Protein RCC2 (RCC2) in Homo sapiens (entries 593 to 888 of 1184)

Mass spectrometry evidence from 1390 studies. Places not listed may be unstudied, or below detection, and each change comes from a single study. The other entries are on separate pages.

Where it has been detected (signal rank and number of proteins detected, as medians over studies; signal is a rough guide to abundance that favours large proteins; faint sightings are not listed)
MNT-1 cells — rank 1400 of 5800 (2 studies, 1100 to 1600)
stem cell-derived islets — rank 1200 of 4700 (1 study)
A1847 cells — rank 1200 of 4400 (1 study)
iPSC-derived midbrain dopaminergic neurons — rank 1500 of 6800 (2 studies, 1400 to 1600)
cerebellar cortex — rank 510 of 790 (1 study)
HMC3 cells — rank 1600 of 8100 (2 studies, 1600 to 1700)
tonsil — rank 1100 of 3600 (2 studies, 1000 to 1200)
H1688 cells — rank 850 of 2200 (1 study)
breast — rank 1200 of 4200 (4 studies, 600 to 1700)
bone marrow plasma cells — rank 1300 of 4900 (2 studies, 850 to 1800)
stem cell-derived cardiomyocyte aggregates — rank 1200 of 4000 (1 study)
mature monocyte-derived dendritic cells — rank 1100 of 3800 (1 study)
OV231 cells — rank 1600 of 7200 (1 study)
CD8+ T cell clones — rank 1000 of 2800 (1 study)
HGEK-16 gingival keratinocytes (Homo sapiens with Aggregatibacter actinomycetemcomitans) — rank 1100 of 3300 (1 study)
HGEK-16 gingival keratinocytes (Homo sapiens with Aggregatibacter aphrophilus with Aggregatibacter actinomycetemcomitans) — rank 1100 of 3300 (1 study)
blood outgrowth endothelial cells — rank 1700 of 8300 (1 study)
cerebellar white matter — rank 560 of 890 (1 study)
ABC-1 cells — rank 1100 of 3300 (1 study)
HSMM-C3 cells — rank 1200 of 4100 (1 study)
iPSC-derived neural stem cells (Homo sapiens with Zika virus) — rank 740 of 1500 (1 study)
olfactory mucosa — rank 1100 of 3300 (1 study)
mature monocyte-derived dendritic cells (Homo sapiens with human herpesvirus 2) — rank 1200 of 3800 (1 study)
PEO1 cells — rank 1500 of 6300 (1 study)
cultured adipocytes — rank 1500 of 6000 (1 study)
monocyte-derived macrophages — rank 1300 of 4300 (9 studies, middle half 1100 to 1700)
trophoblast stem cells — rank 1400 of 5200 (2 studies, 1300 to 1500)
MDA-MB-435 cells — rank 870 of 2000 (1 study)
iPSC-derived astrocytes — rank 1600 of 6900 (3 studies, 1400 to 3300)
astrocytes — rank 1200 of 4000 (3 studies, 210 to 1300)
alveolar type 2 epithelial cells — rank 990 of 2600 (1 study)
air-liquid interface bronchial epithelial cultures (Homo sapiens with Rhinovirus C) — rank 850 of 1900 (1 study)
uterine fluid — rank 960 of 2400 (1 study)
cholangiocytes — rank 1700 of 7500 (1 study)
granulosa cells — rank 1300 of 4600 (3 studies, 1000 to 1800)
sonicate fluid — rank 1000 of 2700 (1 study)
RPE1 cells — rank 1100 of 3000 (5 studies, 450 to 1700)
cortical neurons — rank 920 of 2200 (1 study)
THP-1 cells (Homo sapiens with Mycobacterium marinum) — rank 1100 of 3100 (1 study)
colon — rank 1300 of 4300 (9 studies, middle half 990 to 1600)
interventricular septum — rank 1500 of 5400 (1 study)
MDA-MB-231-LM2 cells — rank 1500 of 5600 (1 study)
H1944 cells — rank 1000 of 2700 (1 study)
skull — rank 1300 of 4200 (2 studies, 1000 to 1600)
circulating osteoprogenitor cells — rank 1100 of 2900 (1 study)
BeWo b30 cells — rank 1300 of 4000 (1 study)
myotubes — rank 1200 of 3500 (2 studies, 580 to 1800)
colon mucosa — rank 1200 of 3700 (4 studies, 960 to 1300)
gastric tumor tissue — rank 780 of 1500 (1 study)
induced hepatocytes — rank 1600 of 5900 (1 study)
hepatic stellate cells — rank 1600 of 6400 (1 study)
exocrine pancreas parenchyma — rank 1600 of 5900 (1 study)
mesangial cells — rank 1700 of 6800 (1 study)
differentiated neurons — rank 1200 of 3200 (1 study)
KGN cells — rank 1300 of 4100 (3 studies, 1100 to 1500)
U-87 MG cells — rank 1500 of 5200 (4 studies, 1300 to 1700)
foreskin fibroblasts — rank 1500 of 4900 (2 studies, 1300 to 1700)
neutrophils — rank 1200 of 3100 (4 studies, 350 to 1800)
exocrine pancreas — rank 1600 of 5800 (2 studies, 1500 to 1700)
podocytes — rank 1100 of 2900 (1 study)
iPSC-derived neural stem cells (Homo sapiens with Dengue virus) — rank 810 of 1500 (1 study)
pancreas — rank 1500 of 5400 (4 studies, 730 to 2000)
dentate gyrus — rank 1500 of 4900 (1 study)
SUIT-2.028 cells — rank 880 of 1700 (1 study)
SiHa cells — rank 810 of 1400 (1 study)
bone marrow mesenchymal stem cells — rank 1600 of 5500 (2 studies, 1600 to 1700)
iPSC-derived dopaminergic neurons — rank 2000 of 8800 (1 study)
PANC-1 and stellate cell co-culture — rank 1000 of 2200 (1 study)
meibomian gland carcinoma cells — rank 1300 of 3800 (1 study)
dermal fibroblasts — rank 1700 of 5700 (8 studies, middle half 1400 to 1900)
testis — rank 1700 of 5700 (1 study)
myoblasts — rank 1100 of 2700 (2 studies, 620 to 1700)
macrophages — rank 1300 of 3600 (2 studies, 1100 to 1500)
iPSC-derived cortical neurons — rank 1600 of 5500 (2 studies, 430 to 2900)
pancreatic stellate cells — rank 1500 of 4200 (1 study)
hepatic progenitor cells — rank 1300 of 3400 (1 study)
iPSC-derived neural stem cells — rank 880 of 1500 (1 study)
QH cells — rank 1300 of 3500 (1 study)
pancreatic stroma — rank 1700 of 5300 (1 study)
thyroid gland — rank 1500 of 4100 (2 studies)
MRC-5 cells (Homo sapiens with Simian adenovirus Y25 with Severe acute respiratory syndrome coronavirus 2) — rank 1800 of 5900 (1 study)
hepatocyte-like cells — rank 1300 of 3300 (1 study)
metastatic tumor — rank 1100 of 2100 (1 study)
A549-ACE2 cells (Homo sapiens with Severe acute respiratory syndrome-related coronavirus) — rank 1800 of 5700 (1 study)
HCA2 fibroblasts — rank 1000 of 2000 (1 study)
ileum — rank 1400 of 3500 (1 study)
osteoblasts — rank 2000 of 7100 (1 study)
skin fibroblasts — rank 1500 of 4300 (8 studies, middle half 1300 to 2000)
IMR-90 cells — rank 2000 of 7500 (1 study)
dermal interstitial fluid — rank 850 of 1300 (1 study)
cardiac microtissue — rank 1400 of 3300 (1 study)
esophageal epithelium — rank 1200 of 2500 (1 study)
iPSC-derived macrophages — rank 1600 of 4500 (4 studies, 1300 to 2100)
HCT-15 cells — rank 1900 of 5900 (2 studies, 490 to 3200)
SK-HEP-1 cells — rank 1500 of 3600 (1 study)
intrahepatic cholangiocarcinoma cell lines — rank 1300 of 2700 (1 study)
melanoma tumor — rank 1300 of 2700 (1 study)
pancreatic islets — rank 1900 of 5800 (2 studies, 1800 to 2000)
epithelial cells — rank 1300 of 2900 (1 study)
bronchoalveolar lavage fluid — rank 1100 of 2000 (3 studies, 790 to 1900)
placental villi (Homo sapiens with Zika virus) — rank 1400 of 3200 (1 study)
kidney cortex — rank 1500 of 3600 (2 studies, 540 to 2500)
colon goblet cells — rank 2100 of 6800 (1 study)
RCC4 cells — rank 2000 of 6300 (1 study)
prostate — rank 1700 of 4700 (2 studies, 1400 to 2100)
bone marrow stromal stem cells — rank 1600 of 3700 (1 study)
synovial membrane — rank 2100 of 7000 (1 study)
urinary bladder — rank 1700 of 4600 (1 study)
hTERT-BJ-5ta fibroblasts — rank 1300 of 2300 (1 study)
Huh7 cells (Homo sapiens with Zika virus) — rank 1100 of 1800 (1 study)
intestinal epithelial cell monolayers — rank 1900 of 5500 (1 study)
HFF-1 cells — rank 2200 of 7200 (2 studies, 1900 to 2500)
MRC-5 cells — rank 1800 of 4700 (2 studies, 1700 to 1900)
distal colon — rank 1000 of 1600 (1 study)
dermal lymphatic endothelial cells — rank 1800 of 4600 (1 study)
LGG275 astrocytoma cells — rank 1900 of 5300 (1 study)
cardiac fibroblasts — rank 1500 of 3200 (2 studies, 1400 to 1600)
placental villi — rank 1500 of 3200 (1 study)
skeletal muscle myotubes — rank 1600 of 3400 (2 studies, 1100 to 2000)
adrenal gland — rank 2100 of 6300 (3 studies, 1100 to 2300)
CuFi-5 cells — rank 1600 of 3700 (1 study)
cartilage chondrocytes — rank 1500 of 3100 (1 study)
proximal colon — rank 1100 of 1600 (1 study)
C3A cells — rank 1600 of 3400 (1 study)
olfactory neuroepithelial cells — rank 1500 of 2900 (1 study)
jejunal mucosa — rank 2300 of 6400 (1 study)
brain — rank 2200 of 5700 (2 studies, 1900 to 2500)
cytotrophoblast progenitor cells — rank 1600 of 2900 (1 study)
skeletal muscle — rank 2000 of 4600 (2 studies, 850 to 3200)
renal proximal tubular epithelial cells — rank 2600 of 7500 (1 study)
germinal vesicle oocytes — rank 2300 of 6000 (1 study)
pancreatic tumor stroma — rank 1300 of 1900 (1 study)
myoblasts (Homo sapiens with Zika virus) — rank 1700 of 3300 (1 study)
renal proximal tubular epithelial cells (Homo sapiens with BK polyomavirus) — rank 2600 of 7500 (1 study)
triple-negative breast cancer cells — rank 1400 of 2300 (1 study)
adipose-derived stem cells — rank 1700 of 3100 (1 study)
kidney — rank 1900 of 3900 (5 studies, 1700 to 2300)
ReN-derived astrocytes — rank 1500 of 2300 (1 study)
prefrontal cortex — rank 2800 of 8500 (1 study)
intestinal organoid monolayers (Homo sapiens with microbial community) — rank 2500 of 6300 (1 study)
tear fluid — rank 1800 of 3200 (2 studies, 1600 to 2000)
dental pulp stem cells — rank 2100 of 4400 (1 study)
blood platelets — rank 2000 of 4100 (1 study)
pancreatic cancer cell lines — rank 1900 of 3500 (1 study)
bone marrow mesenchymal stromal cells — rank 2400 of 5800 (1 study)
bone marrow mesenchymal progenitor cells — rank 1900 of 3500 (1 study)
kidney tubules — rank 2200 of 5000 (1 study)
intracellular in epithelial cells (Pseudomonas aeruginosa with Homo sapiens) — rank 2100 of 4200 (1 study)
HepaRG cells — rank 1600 of 2400 (1 study)
SGBS preadipocytes — rank 1700 of 2600 (1 study)
N/TERT-1 keratinocytes — rank 2700 of 6900 (1 study)
brainstem — rank 2100 of 4000 (1 study)
amniotic fluid cells — rank 1700 of 2700 (1 study)
cerebellum — rank 2000 of 3700 (2 studies, 1800 to 2300)
RERF-LC-KJ cells — rank 1900 of 3300 (1 study)
articular chondrocytes — rank 2900 of 7200 (1 study)
olfactory bulb — rank 2000 of 3300 (1 study)
valve interstitial cells — rank 3100 of 7600 (1 study)
glioblastoma tumor — rank 2000 of 3100 (1 study)
sputum — rank 1800 of 2600 (1 study)
CA1 region of hippocampus — rank 2600 of 5300 (1 study)
high-grade glioma — rank 2100 of 3500 (2 studies, 1200 to 3000)
craniopharyngioma — rank 2200 of 3600 (1 study)
colon submucosa/wall — rank 2000 of 3000 (1 study)
gingival fibroblasts (Homo sapiens with Human alphaherpesvirus 1) — rank 2600 of 5200 (1 study)
coronary artery smooth muscle cells — rank 2200 of 3700 (2 studies, 2200 to 2300)
hippocampus — rank 2700 of 5300 (1 study)
HFF cells infected with parasites (Toxoplasma gondii with Homo sapiens) — rank 2400 of 4000 (1 study)
hippocampal graft (Homo sapiens with Mus musculus) — rank 3300 of 7600 (1 study)
HFF-1 cells (Homo sapiens with Human betaherpesvirus 5) — rank 2700 of 5100 (1 study)
pheochromocytoma cells — rank 2300 of 3600 (1 study)
thoracic aorta — rank 3200 of 6800 (1 study)
liver spheroids — rank 3000 of 5900 (1 study)
honeycomb cyst airway — rank 2400 of 3500 (1 study)
jejunal enterocytes — rank 3200 of 6200 (1 study)
synovial fibroblasts — rank 3200 of 6000 (1 study)
bile duct — rank 2800 of 4600 (1 study)
carotid atherosclerotic plaque — rank 2700 of 4400 (1 study)
kidney tubulointerstitium — rank 3400 of 6800 (1 study)
liver — rank 3000 of 5000 (12 studies, middle half 2500 to 3200)
cerebral cortex — rank 3200 of 5500 (4 studies, 600 to 3900)
entorhinal cortex — rank 3000 of 4800 (1 study)
left ventricle — rank 3600 of 6700 (2 studies, 3200 to 4000)
white matter — rank 3700 of 6900 (1 study)
perirhinal cortex — rank 3200 of 4900 (1 study)
anterior lens capsule — rank 3500 of 5500 (1 study)
right atrium — rank 3500 of 5300 (1 study)
myocardium — rank 3800 of 6000 (1 study)

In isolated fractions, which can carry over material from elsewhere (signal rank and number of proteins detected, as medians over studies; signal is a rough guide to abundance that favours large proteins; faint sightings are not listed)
OE21 cells, culture medium — rank 55 of 1200 (1 study)
KBM-7 cells, chromatin — rank 94 of 3200 (1 study)
K562 cells, NP-40-soluble fraction — rank 130 of 5400 (1 study)
RPE1 cells, DNA-protein cross-links — rank 85 of 2200 (1 study)
SU-DHL-5 cells, chromatin — rank 110 of 3400 (1 study)
kidney organoids, cellular fraction — rank 130 of 4100 (1 study)
naive pluripotent stem cells, chromatin — rank 160 of 5600 (1 study)
HAP1 cells, nucleus — rank 110 of 2400 (1 study)
REH cells, nucleus — rank 82 of 1400 (1 study)
HD-MB03 cells, nucleus — rank 110 of 2200 (1 study)
MCF-7 cells, culture medium — rank 59 of 580 (1 study)
MDS-L cells, nucleus — rank 120 of 2400 (1 study)
NCCIT cells, membranes — rank 160 of 3400 (1 study)
U2OS cells, nucleus — rank 170 of 3100 (1 study)
HEK293 cells, nucleus — rank 110 of 1200 (1 study)
MEG-01 cells, secretome — rank 150 of 2300 (1 study)
Jurkat cells, nucleus — rank 140 of 1900 (1 study)
LS1034 cells, culture medium — rank 250 of 5700 (1 study)
HEK293 cells, soluble fraction — rank 220 of 4300 (1 study)
1411H cells, culture medium — rank 110 of 990 (1 study)
HL-60 cells, SMA-resistant membranes — rank 130 of 1400 (1 study)
HNSCC cell lines, culture medium — rank 200 of 3000 (1 study)
HEK293 cells, nucleoplasm — rank 220 of 3700 (2 studies, 210 to 230)
brain microvascular endothelial cells, extracellular vesicles — rank 220 of 2900 (1 study)
HCT116 cells, culture medium — rank 200 of 2400 (2 studies, 180 to 220)
Man-13 embryonic stem cells, culture medium — rank 200 of 2300 (1 study)
induced pluripotent stem cells, culture medium — rank 170 of 1600 (1 study)
BEAS-2B cells, nucleus — rank 260 of 3600 (1 study)
NCI-H2081 cells, culture medium — rank 160 of 1400 (1 study)
kidney organoids, extracellular matrix — rank 260 of 3500 (1 study)
BLaER1 cells, chromatin — rank 310 of 4800 (1 study)
HEK293F cells, nucleus — rank 330 of 5100 (1 study)
MHCCLM3 cells, extracellular vesicles — rank 180 of 1500 (1 study)
U937 cells, culture medium — rank 220 of 2100 (1 study)
KM12L4a cells, culture medium — rank 260 of 2700 (1 study)
SW480 cells, culture medium — rank 300 of 3700 (2 studies, 240 to 350)
fibroblasts, nucleus (Homo sapiens with Murine respirovirus) — rank 400 of 6600 (1 study)
AMO-1 cells, cell surface — rank 240 of 2200 (1 study)
T128 cells, cell surface — rank 260 of 2800 (1 study)
COLO 205 cells, culture medium — rank 240 of 2200 (1 study)
A431 cells, culture medium — rank 180 of 1100 (1 study)
OMM2.5 cells, extracellular vesicles — rank 210 of 1600 (1 study)
MDA-MB-468 cells, culture medium — rank 260 of 2400 (1 study)
fibroblasts, nucleus — rank 430 of 6600 (1 study)
HEK293F cells, sucrose cushion pellet — rank 240 of 2000 (1 study)
K562 cells, lysosomes — rank 340 of 3700 (1 study)
HCC4018 cells, culture medium — rank 210 of 1500 (1 study)
LoVo cells, culture medium — rank 270 of 2100 (1 study)
THP-1 macrophages, culture medium — rank 210 of 1200 (1 study)
HT-29 cells, culture medium — rank 280 of 2200 (1 study)
MCF-12F cells, mitochondria — rank 280 of 2100 (1 study)
MCF7 cells, extracellular vesicles — rank 310 of 2600 (1 study)
HL-60 cells, nucleus — rank 240 of 1600 (2 studies, 100 to 380)
H1703 cells, culture medium — rank 200 of 1100 (1 study)
colorectal cancer cell lines, culture medium — rank 390 of 4100 (1 study)
HCT116 cells, nucleus — rank 350 of 3100 (4 studies, 260 to 510)
Huh7 cells, cytoplasm — rank 480 of 5700 (1 study)
pancreatic cancer cell lines, culture medium — rank 420 of 4100 (1 study)
HBEC34-KT cells, culture medium — rank 470 of 5000 (1 study)
DiFi cells, extracellular nanoparticles — rank 240 of 1300 (1 study)
HCT116 cells, nucleoli — rank 210 of 970 (1 study)
lung cancer cell lines, culture medium — rank 440 of 4100 (1 study)
K562 cells, extracellular vesicles — rank 280 of 1700 (2 studies, 280 to 290)
Expi293F cells, extracellular vesicles — rank 370 of 2900 (1 study)
pancreatic ductal adenocarcinoma cells, secretome — rank 390 of 3100 (1 study)
pancreatic cancer cells, culture medium — rank 260 of 1300 (1 study)
MHCC97L cells, extracellular vesicles — rank 270 of 1500 (1 study)
LAPC-4 cells, extracellular vesicles — rank 530 of 5600 (1 study)
NCI-H358 tumoroids, extracellular matrix extract — rank 360 of 2500 (1 study)
HEK293T cells, lysosomes — rank 380 of 2700 (1 study)
MDA-MB-231 cells, mitochondria — rank 330 of 2100 (1 study)
HPDE cells, culture medium — rank 320 of 2000 (1 study)
Jurkat cells, extracellular vesicles — rank 410 of 3100 (2 studies, 200 to 610)
JEG-3 cells, extracellular vesicles (Homo sapiens with Zika virus) — rank 300 of 1600 (1 study)
Jurkat cells, SMA-resistant membranes — rank 290 of 1500 (1 study)
HT-29 cells, extracellular vesicles — rank 370 of 2300 (1 study)
C-33 A cells, cytoplasm — rank 370 of 2300 (1 study)
MDA-MB-231 cells, nucleus — rank 540 of 4600 (1 study)
HaCaT cells, culture medium — rank 260 of 1100 (1 study)
JEG-3 cells, extracellular vesicles — rank 320 of 1600 (1 study)
KG-1a cells, SMA-resistant membranes — rank 410 of 2700 (1 study)
pancreatic cancer stem cells, culture medium — rank 300 of 1400 (1 study)
HEK293 cells, chromatin — rank 540 of 4500 (1 study)
U2OS cells, mitochondria — rank 370 of 2100 (1 study)
glioblastoma cells, culture medium — rank 400 of 2300 (2 studies, 260 to 530)
BJAB cells, cell surface — rank 250 of 940 (1 study)
cerebral cortex, microvessels — rank 650 of 6100 (1 study)
SW1573 cells, culture medium — rank 260 of 970 (1 study)
MT-2 cells, culture medium (Homo sapiens with human T-lymphotropic virus 1) — rank 240 of 830 (1 study)
HCT116 cells, cytoplasm — rank 440 of 2700 (1 study)
HEK293 cells, culture medium — rank 370 of 1900 (2 studies, 240 to 510)
HEK293 cells, exported nanoparticle-condensate complexes — rank 430 of 2500 (1 study)
HEK293 cells, cytosol — rank 510 of 3500 (1 study)
3D bone model, culture medium — rank 410 of 2300 (1 study)
MOLM-14 cells, extracellular vesicles — rank 460 of 2800 (1 study)
RPE1 cells, chromatin — rank 600 of 4600 (1 study)
HEK293F cells, cytoplasm — rank 670 of 5700 (1 study)
HEK293T cells, microsomes — rank 720 of 6400 (1 study)
HCT116 cells, mitochondria — rank 470 of 2700 (1 study)
rhabdomyosarcoma cells, membranes — rank 600 of 4500 (1 study)
COLO 205 cells, extracellular vesicles — rank 420 of 2100 (1 study)
cancer-associated fibroblasts, culture medium — rank 590 of 4100 (1 study)
THP-1 cells, culture medium — rank 410 of 2000 (1 study)
Huh7 cells, nucleus — rank 610 of 4200 (1 study)
LN-308 cells, culture medium — rank 310 of 1100 (1 study)
REH cells, cell surface — rank 450 of 2300 (1 study)
NGP cells, plasma membrane — rank 710 of 5500 (1 study)
AGS cells, extracellular vesicles (Homo sapiens with Helicobacter pylori) — rank 380 of 1600 (1 study)